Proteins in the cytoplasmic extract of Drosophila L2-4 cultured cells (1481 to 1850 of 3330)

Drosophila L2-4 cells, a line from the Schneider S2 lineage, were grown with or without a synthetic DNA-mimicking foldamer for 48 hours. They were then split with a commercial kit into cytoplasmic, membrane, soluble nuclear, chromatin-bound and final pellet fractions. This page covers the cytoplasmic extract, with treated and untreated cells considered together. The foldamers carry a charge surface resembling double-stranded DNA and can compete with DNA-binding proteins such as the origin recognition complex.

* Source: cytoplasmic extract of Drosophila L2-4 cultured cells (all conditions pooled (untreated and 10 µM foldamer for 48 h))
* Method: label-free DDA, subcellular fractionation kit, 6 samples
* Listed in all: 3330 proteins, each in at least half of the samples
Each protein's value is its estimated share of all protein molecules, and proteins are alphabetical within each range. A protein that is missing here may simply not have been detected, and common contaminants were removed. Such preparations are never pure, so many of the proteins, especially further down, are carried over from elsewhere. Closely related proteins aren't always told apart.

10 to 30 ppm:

| Gene | Name |
| --- | --- |
| 38C.55 | Lysosomal Pro-X carboxypeptidase |
| Abi | Abelson interacting protein, isoform C |
| Acat1 | Acetyl-CoA acetyltransferase 1, isoform A |
| Acox1 | Acyl-coenzyme A oxidase 1 |
| Adgf-A | Adenosine deaminase |
| alpha-Man-IIa | Alpha-mannosidase 2 |
| AMPdeam | AMP deaminase |
| anon-WO0118547.410 | 60S ribosome subunit biogenesis protein NIP7 homolog |
| AOX1 | Aldehyde oxidase 1 |
| aPKC | Atypical protein kinase C |
| Aps | Aps, isoform A |
| Archease | Protein archease-like |
| ArfGAP1 | ADP-ribosylation factor GTPase activating protein 1, isoform B |
| arg | Arginase |
| Arl6IP1 | ADP-ribosylation factor-like protein 6-interacting protein 1 |
| Arp10 | Actin-related protein 10, isoform A |
| aru | Arouser, isoform C |
| Atg16 | Autophagy-related 16, isoform C |
| ath | ATP-dependent RNA helicase DHX33 |
| ATP6AP2 | ATPase H(+)-transporting accessory protein 2 |
| Atx2 | Ataxin-2 homolog |
| BcDNA:LD22339 | 5'-deoxynucleotidase HDDC2 |
| BcDNA:RE12890 | RE12890p |
| Bet1 | Blocked early in transport 1, isoform A |
| Bet5 | Trafficking protein particle complex subunit |
| beta-Spec | Spectrin beta chain |
| beta4GalNAcTB | Beta1,4-N-acetylgalactosaminyltransferase B |
| betaggt-I | Geranylgeranyl transferase type I subunit beta |
| betaTub97EF | Tubulin beta chain |
| Bhmt | Betaine-homocysteine S-methyltransferase |
| bif | Bifocal, isoform D |
| Bin1 | Histone deacetylase complex subunit SAP18 |
| C1GalTA | Glycoprotein-N-acetylgalactosamine 3-beta-galactosyltransferase 1 |
| C3G | Guanine nucleotide-releasing factor 2 |
| CAH3 | Carbonic anhydrase 3, isoform A |
| CalpB | Calpain-B |
| CanA-14F | Serine/threonine-protein phosphatase 2B catalytic subunit 3 |
| Cdc5 | Cell division cycle 5, isoform A |
| Cdk12 | Cyclin-dependent kinase 12 |
| Cdk5 | Cyclin-dependent kinase 5 homolog |
| CG10616 | Protein odr-4 homolog |
| CG11837 | Probable dimethyladenosine transferase |
| CG12096 | 26S proteasome non-ATPase regulatory subunit 5 |
| CG1218 | Histone PARylation factor 1-like |
| CG12259 | Protein FAM50 homolog |
| CG12375 | Beta-lactamase-like protein 2 homolog |
| cg1316 | RE70333p |
| CG13621 | BolA-like protein DDB_G0274169 |
| CG13923-RA | Uncharacterized protein, isoform C |
| CG14043 | KIF-binding protein |
| CG14286 | UPF0488 protein CG14286 |
| CG1513-RA | Oxysterol-binding protein |
| CG1704 | Acyl-CoA-binding domain-containing protein 6 |
| CG17528 | Serine/threonine-protein kinase CG17528 |
| CG1785 | Ribosome biogenesis protein NOP53 |
| CG2159 | GH16843p |
| CG3961-RD | Arachidonate--CoA ligase |
| CG4098-PA | Nudix hydrolase domain-containing protein |
| CG4593-RA | Coiled-coil domain-containing protein 25 |
| CG4972-RA | Nicalin |
| CG5484-RB | Protein YIF1 |
| CG6136 | Copper homeostasis protein cutC homolog |
| CG6537 | DET1- and DDB1-associated protein 1 |
| CG6712 | Probable ribosome production factor 1 |
| CG7137 | Ribosomal RNA-processing protein 8 |
| CG7611 | WD repeat-containing protein 26 homolog |
| CG7656-RA | Uncharacterized protein, isoform A |
| CG7687 | LD22337p |
| CG8728-RA | Alpha-MPP |
| CG9153-RB | HECT and RLD domain containing E3 ubiquitin ligase 4, isoform A |
| CG9588 | 26S proteasome non-ATPase regulatory subunit 9 |
| CHKov2 | CHK domain ov2 |
| CHMP2B | Charged multivesicular body protein 2b |
| Ciao1 | Probable cytosolic iron-sulfur protein assembly protein Ciao1 |
| CkIalpha | Casein kinase I isoform alpha |
| ClpP | ATP-dependent Clp protease proteolytic subunit |
| Coq3 | Ubiquinone biosynthesis O-methyltransferase, mitochondrial |
| Cpsf6 | Cleavage and polyadenylation specificity factor subunit 6 |
| Csp | DnaJ homolog subfamily C member 5 homolog |
| Ctf4 | WD repeat-containing protein 55 homolog |
| CtsF | Cathepsin F |
| Cul1 | Cullin homolog 1 |
| Dap160 | Dynamin associated protein 160, isoform B |
| Dbct | Dihydrolipoamide acetyltransferase component of pyruvate dehydrogenase complex |
| Dci | Dodecenoyl-CoA delta-isomerase |
| Dcr-2 | Endoribonuclease Dcr-2 |
| DCTN1-p150 | Dynactin subunit 1 |
| Dhc64C | Dynein heavy chain 64C, isoform E |
| Dhod | Dihydroorotate dehydrogenase (quinone), mitochondrial |
| dlg1 | Disks large 1 tumor suppressor protein |
| Dlic | Dynein light intermediate chain |
| dmCG15098 | LP21121p |
| Dmel\CG10463 | tRNA-dihydrouridine(47) synthase |
| Dmel\CG10550 | Uncharacterized protein, isoform B |
| Dmel\CG11164 | Ribonuclease H2 subunit B |
| Dmel\CG11474 | Sugar phosphate phosphatase |
| Dmel\CG11790 | GH08893p |
| Dmel\CG11807 | SD03973p |
| Dmel\CG11811 | Guanylate kinase |
| Dmel\CG11920 | FI08810p |
| Dmel\CG11975 | LD32381p |
| Dmel\CG12301 | LD31322p |
| Dmel\CG12608 | LD30439p |
| Dmel\CG13603 | GH22341p |
| Dmel\CG14696 | Arrestin_C domain-containing protein |
| Dmel\CG15012 | GEO04055p1 |
| Dmel\CG15141 | LD24839p |
| Dmel\CG15211 | RE01453p |
| Dmel\CG16753 | LD46404p |
| Dmel\CG17187 | DnaJ homolog subfamily C member 17 |
| Dmel\CG17224 | FI09636p |
| Dmel\CG17271 | Uncharacterized protein, isoform A |
| Dmel\CG18789 | C3H1-type domain-containing protein |
| Dmel\CG1983 | Pyridoxal phosphate homeostasis protein |
| Dmel\CG2921 | Sugar phosphate phosphatase |
| Dmel\CG3008 | Serine/threonine-protein kinase RIO3 |
| Dmel\CG31800 | Uncharacterized protein |
| Dmel\CG32109 | RE60105p |
| Dmel\CG32576 | Uncharacterized protein, isoform A |
| Dmel\CG33170 | IP15859p |
| Dmel\CG3358 | Deoxyribonuclease TATDN1 |
| Dmel\CG34195 | Methyltransferase-like protein |
| Dmel\CG3625 | GH04039p |
| Dmel\CG3663 | Isochorismatase domain-containing protein 1 |
| Dmel\CG41099 | Uncharacterized protein, isoform B |
| Dmel\CG4612 | LD36772p |
| Dmel\CG4849 | 116 kDa U5 small nuclear ribonucleoprotein component |
| Dmel\CG4860 | Short-chain specific acyl-CoA dehydrogenase, mitochondrial |
| Dmel\CG5114 | GM02567p |
| Dmel\CG5149 | MTOR-associated protein MEAK7 |
| Dmel\CG5323 | GEO08987p1 |
| Dmel\CG5346 | FI07970p |
| Dmel\CG5567 | FI11325p |
| Dmel\CG5613 | Mannosyl-glycoprotein endo-beta-N-acetylglucosaminidase |
| Dmel\CG5726 | RE28271p |
| Dmel\CG5776 | LD25466p |
| Dmel\CG5783 | GH05617p |
| Dmel\CG5787 | LD23647p |
| Dmel\CG5886 | GH01188p |
| Dmel\CG5913 | Protein FAM98B |
| Dmel\CG6293 | LD30822p |
| Dmel\CG7049 | FGE-sulfatase domain-containing protein |
| Dmel\CG7739 | RE36966p |
| Dmel\CG7800 | FI02011p |
| Dmel\CG8132 | omega-amidase |
| Dmel\CG8360 | Cytidine deaminase |
| Dmel\CG8379 | LD21733p |
| Dmel\CG8578 | LD07988p |
| Dmel\CG8675 | CG8675-PA |
| Dmel\CG8963 | Poly(A) binding protein interacting protein 1, isoform E |
| Dmel\CG9586 | Coiled-coil domain-containing protein 43 |
| DmRH5 | RNA helicase |
| dre4 | FACT complex subunit spt16 |
| drongo | Drongo, isoform I |
| EB-SUN | FI16628p1 |
| EG:39E1.2 | Protein KTI12 homolog |
| eIF2B-beta | EG:100G10.3 protein |
| eIF2B-delta | Eukaryotic translation initiation factor 2B subunit delta, isoform B |
| eIF2B-epsilon | eIF-2B GDP-GTP exchange factor subunit epsilon |
| eIF2D | Eukaryotic translation initiation factor 2D |
| eIF5B | Eukaryotic translation initiation factor 5B |
| Elp1 | Elongator complex protein 1 |
| Elp3 | Elongator complex protein 3 |
| EMC4 | ER membrane protein complex subunit 4 |
| EMC5 | Membrane magnesium transporter |
| EMC7 | ER membrane protein complex subunit 7 |
| Ero1L | Ero1-like protein |
| Etl1 | SWI/SNF-related matrix-associated actin-dependent regulator of chromatin subfamily A containing DEAD/H box 1 homolog |
| faf | Probable ubiquitin carboxyl-terminal hydrolase FAF |
| FeCh | Ferrochelatase, mitochondrial |
| Fpps | Farnesyl pyrophosphate synthase |
| garz | Gartenzwerg, isoform B |
| gish | Gilgamesh, isoform C |
| glu | Structural maintenance of chromosomes protein |
| Gmap | Golgi microtubule-associated protein, isoform D |
| Gmer | Probable GDP-L-fucose synthase |
| Gnpnat | Probable glucosamine 6-phosphate N-acetyltransferase |
| gro | Protein groucho |
| GstD9 | Glutathione S transferase D9, isoform A |
| GstS1 | Glutathione S-transferase S1 |
| GstT2 | Glutathione S transferase T2 |
| Hen1 | Small RNA 2'-O-methyltransferase |
| Ho | Heme oxygenase |
| homer | Homer |
| hrg | Poly(A) polymerase |
| Hsp27 | Heat shock protein 27 |
| hyd | E3 ubiquitin-protein ligase hyd |
| I-2 | Inhibitor-2 |
| imd | Protein immune deficiency |
| IntS14 | Integrator complex subunit 14 |
| Iru | E3 ubiquitin-protein ligase Iruka |
| jagn | Protein jagunal |
| kay | Transcription factor kayak, isoforms D/sro |
| kcc | Kazachoc, isoform D |
| KdelR | ER lumen protein-retaining receptor |
| kuk | Kugelkern, isoform A |
| l(1)G0020 | RNA cytidine acetyltransferase |
| l(2)k09848 | LD47540p |
| l(2)k14505 | Lethal (2) k14505, isoform A |
| LD24471 | LD24471p |
| LD45253 | GEO11246p1 |
| lds | Transcription termination factor 2 |
| Lis-1 | Lissencephaly-1 homolog |
| Lon | Lon protease homolog, mitochondrial |
| LpR1 | Lipophorin receptor 1, isoform K |
| LRR | Leucine-rich repeat, isoform C |
| Madm | Nuclear receptor-binding protein homolog |
| mahj | Protein mahjong |
| Map60 | LD02709p |
| Mat1 | CDK-activating kinase assembly factor MAT1 |
| mbo | Nuclear pore complex protein Nup88 |
| Mcad | Medium-chain specific acyl-CoA dehydrogenase, mitochondrial |
| Mec2 | Mec2 |
| mEFTs | Elongation factor Ts, mitochondrial |
| Membrin | Probable Golgi SNAP receptor complex member 2 |
| mge | Mitochondrial import receptor subunit TOM22 homolog |
| Mgstl | Glutathione transferase |
| Mic26-27 | MICOS complex subunit |
| mindy3 | Ubiquitin carboxyl-terminal hydrolase MINDY-3 homolog |
| Mitofilin | MICOS complex subunit Mic60 |
| mon2 | Protein MON2 homolog |
| mor | Brahma associated protein 155 kDa |
| MRG15 | NuA4 complex subunit EAF3 homolog |
| mRpL12 | GM03767p |
| mRpL23 | Large ribosomal subunit protein uL23m |
| mRpL40 | Mitochondrial ribosomal protein L40 |
| mRpS10 | Small ribosomal subunit protein uS10m |
| mRpS22 | GH07821p |
| mRpS34 | Mitochondrial ribosomal protein S34 |
| mRpS4 | U3 small nucleolar ribonucleoprotein protein IMP3 |
| MSBP | LD12946p |
| msn | Misshapen, isoform A |
| Mtp | Microsomal triacylglycerol transfer protein |
| Mybbp1A | Myb-binding protein 1A |
| Mys45A | Protein SDA1 homolog |
| Naus | CTTNBP2 N-terminal-like protein |
| ND-23 | NADH dehydrogenase (ubiquinone) 23 kDa subunit |
| ND-75 | NADH-ubiquinone oxidoreductase 75 kDa subunit, mitochondrial |
| ND-B15 | Complex I-B15 |
| ND-B22 | NADH dehydrogenase [ubiquinone] 1 beta subcomplex subunit 9 |
| Nedd4 | E3 ubiquitin-protein ligase Nedd-4 |
| nito | RNA-binding protein spenito |
| Nmnat | Nicotinamide-nucleotide adenylyltransferase |
| NO66 | Bifunctional lysine-specific demethylase and histidyl-hydroxylase NO66 |
| noi | Splicing factor 3A subunit 3 |
| nonA | Protein no-on-transient A |
| Ns2 | Nucleolar GTP-binding protein 2 |
| Ns4 | Guanine nucleotide-binding protein-like 1 |
| NTPase | nucleoside diphosphate phosphatase |
| Nup154 | Nuclear pore complex protein Nup154 |
| Nup214 | Nuclear pore complex protein Nup214 |
| Nup37 | Nucleoporin Nup37 |
| Nup54 | Probable nucleoporin Nup54 |
| Nup58 | Nuclear pore complex protein Nup58 |
| Nup62 | Nuclear pore glycoprotein p62 |
| Nup93-1 | Nuclear pore complex protein Nup93-1 |
| or | Adaptor protein complex AP-3 small chain sigma3 |
| Orct | Organic cation transporter protein |
| Orct2 | Organic cation transporter-like protein |
| par-6 | LD29223p |
| Patr-1 | Protein associated with topo II related-1, isoform A |
| Pdxk | Pyridoxal kinase |
| Pex16 | Peroxisomal membrane protein PEX16 |
| PI31 | Proteasome inhibitor PI31 subunit |
| pn | EG:152A3.5 protein (Fbgn0003116 |
| pod1 | Coronin |
| poe | Protein purity of essence |
| PolA2 | DNA polymerase alpha subunit B |
| Polr1D | DNA-directed RNA polymerases I and III subunit RPAC2 |
| Polr2B | DNA-directed RNA polymerase II subunit RPB2 |
| ppan | Protein Peter pan |
| Ppat-Dpck | Bifunctional phosphopantetheine adenylyltransferase - Dephospho-CoA kinase |
| ppl | Glycine cleavage system H protein, mitochondrial |
| Ppt1 | Palmitoyl-protein thioesterase 1 |
| PrBP | Probable cGMP 3',5'-cyclic phosphodiesterase subunit delta |
| Prim2 | DNA primase large subunit |
| promL | Prominin-like protein |
| Prp3 | Precursor RNA processing 3, isoform A |
| Prp31 | Pre-mRNA-processing factor 31 |
| Prp39 | Pre-mRNA-processing factor 39 |
| Prp8 | Pre-mRNA processing factor 8 |
| psidin | Phagocyte signaling-impaired protein |
| Pym | Partner of Y14 and mago |
| r2d2 | LD06392p |
| Rab4 | Small monomeric GTPase |
| Rabex-5 | Rabaptin-5-associated exchange factor for Rab5 |
| RabGGTa | Geranylgeranyl transferase type-2 subunit alpha |
| RabX6 | RE70650p |
| RanBPM | Ran-binding proteins 9/10 homolog |
| Rbf | Retinoblastoma family protein |
| rdgBbeta | Cytoplasmic phosphatidylinositol transfer protein 1 |
| Rexo5 | LD29573p |
| RIOK1 | Serine/threonine-protein kinase RIO1 |
| RIOK2 | Non-specific serine/threonine protein kinase |
| Rip11 | Rab11 interacting protein, isoform D |
| RnpS1 | LD23870p |
| Rrp5 | rRNA biogenesis protein RRP5 |
| Rs1 | RNA helicase |
| Rsf1 | RNA-binding protein Rsf1 |
| Samtor | S-adenosylmethionine sensor upstream of mTORC1 |
| Sc2 | Very-long-chain enoyl-CoA reductase |
| Sccpdh1 | AT14148p |
| ScpX | Acetyl-CoA C-myristoyltransferase |
| SdhB | Succinate dehydrogenase [ubiquinone] iron-sulfur subunit, mitochondrial |
| sea | Citrate transport protein |
| Setd3 | Actin-histidine N-methyltransferase |
| shi | Dynamin |
| Sin3A | Sin3A, isoform H |
| sip2 | LD08056p |
| Slh | Protein sly1 homolog |
| SLIRP1 | GEO13361p1 |
| SMAP | FI20236p1 |
| SmF | Small nuclear ribonucleoprotein F |
| Smn | Survival motor neuron protein |
| Snap24 | Synaptosomal-associated protein |
| Snap29 | LD03592p |
| Sodh-2 | Polyol dehydrogenase |
| Spase12 | Signal peptidase complex subunit 1 |
| Spt5 | Transcription elongation factor SPT5 |
| spz | Protein spaetzle |
| sra | Protein sarah |
| Src42A | Tyrosine-protein kinase Src42A |
| SrpRbeta | Signal recognition particle receptor subunit beta |
| Ssadh | Succinate-semialdehyde dehydrogenase |
| ssp2 | LD42058p |
| stac | Protein unc-13 homolog 4B |
| Stoml2 | IP15825p |
| Strip | AT20596p |
| sud1 | Prolyl 3-hydroxylase sudestada1 |
| Surf1 | SURF1-like protein |
| Surf4 | Surfeit locus protein 4 homolog |
| Surf6 | Surfeit locus protein 6 homolog |
| Synj | Phosphoinositide 5-phosphatase |
| tacc | Transforming acidic coiled-coil protein, isoform J |
| Tbc1d15-17 | TBC1 domain family member 15 |
| Tbc1d22 | LD44506p |
| TBC1D23 | TBC1 domain family member 23 |
| TBCD | Tubulin-specific chaperone D |
| Tcs1 | Threonylcarbamoyl-AMP synthase |
| Tm2 | Tropomyosin-2 |
| TM9SF2 | Transmembrane 9 superfamily member |
| Tom20 | LD34461p |
| Tom70 | FI03495p |
| Tpr2 | Tetratricopeptide repeat protein 2 |
| trc | Serine/threonine-protein kinase tricornered |
| Trs23 | Trafficking protein particle complex subunit |
| Trs31 | Trafficking protein particle complex subunit 5 |
| Ttc1 | Tetratricopeptide repeat protein 1 |
| tum | Rac GTPase-activating protein 1 |
| tun | Protein N-terminal glutamine amidohydrolase |
| U2af38 | Splicing factor U2af 38 kDa subunit |
| Ube4A | Ubiquitin conjugation factor E4 A |
| Ube4B | Ubiquitin conjugation factor E4 B |
| Ude | Uracil-DNA degrading factor, isoform B |
| uex | Unextended protein |
| Ugt317A1 | RE07815p |
| unmet | Carnosine N-methyltransferase unmet |
| Unr | RNA-binding protein Unr |
| Upf1 | Regulator of nonsense transcripts 1 homolog |
| UQCR-14 | Cytochrome b-c1 complex subunit 7 |
| UQCR-Q | Complex III subunit 8 |
| Uros1 | Hydroxymethylbilane hydrolyase [cyclizing] |
| veli | Protein lin-7 homolog |
| Vha100-1 | V-type proton ATPase subunit a |
| Vha16-1 | V-type proton ATPase 16 kDa proteolipid subunit c |
| VhaM9.7-b | V-type proton ATPase subunit |
| vito | Nucleolar protein 12 |
| Xpac | DNA repair protein complementing XP-A cells homolog |
| Yip1d1 | Protein YIPF |
| yuri | Yuri gagarin, isoform B |